Mus musculus Mab21l4 (Protein mab-21-like 4)

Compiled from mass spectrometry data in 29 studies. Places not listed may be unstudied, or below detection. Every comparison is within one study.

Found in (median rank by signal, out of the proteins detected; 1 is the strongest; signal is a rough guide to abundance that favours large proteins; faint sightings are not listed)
  tear fluid; no. 300 of 1300 (2 studies, 180 to 410)
  saliva; no. 910 of 2700 (1 study)
  cornea; no. 760 of 1100 (1 study)
  paw skin; no. 2000 of 6900 (2 studies, 960 to 3000)
  LM3 cells; no. 2000 of 5800 (1 study)
  small cell lung cancer cells; no. 2000 of 5700 (1 study)
  AML12 cells; no. 2200 of 5600 (2 studies, 1900 to 2500)
  lung; no. 2800 of 6800 (10 studies, middle half 2100 to 3400)
  alveolar type 2 cells; no. 2400 of 3700 (1 study)
  pancreatic cancer organoids; no. 3000 of 5100 (1 study)
  hepatoma cells; no. 4400 of 8600 (1 study)

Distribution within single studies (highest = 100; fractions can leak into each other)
  paw skin 100
  fractions of 4T1 cells: blebbisomes 100, large extracellular vesicles 67, small extracellular vesicles 33, 2800 g pellet 31, down to motile vesicles 26

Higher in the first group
  TGFB1 vs untreated, in wild-type hepatocytes — conditioned medium (secretome) of cultured wild-type mouse hepatocytes — quantified only in WT TGFB1 (n=4)
  zileuton vs vehicle gel, both with imiquimod — back skin of adult mice — 1.5-fold (n=6)
  cligosiban vs vehicle gel, both with imiquimod — back skin of adult mice — 1.5-fold (n=6)

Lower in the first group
  6-AN/Cys@ZIF-8 (24 h) vs untreated — mouse Hepa1-6 hepatoma cells — 1.5-fold (n=4)
  wild-type Citrobacter rodentium infection vs uninfected — intestinal epithelial cells isolated from the colon of mice — 1.5-fold (n=2)
  Foxn1 overexpression vs GFP control, both in normoxia — cultured mouse keratinocytes co-cultured with dermal fibroblasts — 2.1-fold
  Foxn1 overexpression vs GFP control, both in hypoxia — cultured mouse keratinocytes co-cultured with dermal fibroblasts — 59-fold
  imiquimod with vehicle gel vs vehicle gel only — back skin of adult mice — 2.5-fold (n=6)
  corneal abrasion (18 h) vs basal, in Pax6+/+ mice — tears of adult female mice — 2.8-fold (n=5)
  corneal abrasion (18 h) vs basal, in Pax6+/- mutant mice — tears of adult female mice — 1.9-fold (n=5)
  corneal abrasion (18 h) vs basal, in Pax6+/+ mice — tears of adult male mice — 2.3-fold (n=5)
  corneal abrasion (18 h) vs basal, in Pax6+/- mutant mice — tears of adult male mice — 1.8-fold (n=5)

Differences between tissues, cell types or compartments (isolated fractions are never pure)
  MoVes vs large EVs — extracellular vesicles from mouse 4T1 breast cancer cells — 2.6-fold lower (n=3)